**Pseudomonas aeruginosa moaE – Molybdopterin synthase catalytic subunit**

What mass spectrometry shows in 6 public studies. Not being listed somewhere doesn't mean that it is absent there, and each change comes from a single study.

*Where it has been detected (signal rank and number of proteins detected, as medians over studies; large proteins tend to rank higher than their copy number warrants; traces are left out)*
- pellicle biofilm — #930 of 1800 (1 study)
- cultured cells (Pseudomonas aeruginosa with Pseudomonas phage phiKZ) — #1700 of 3300 (1 study)
- cultured cells — #1700 of 3300 (5 studies, 1300 to 3000)

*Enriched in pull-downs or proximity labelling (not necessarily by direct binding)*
- probe-labelled, biotin-enriched proteins from Pseudomonas aeruginosa PAO1 cells | heme probe IW02 vs DMSO | quantified only in probe IW02 (n=4)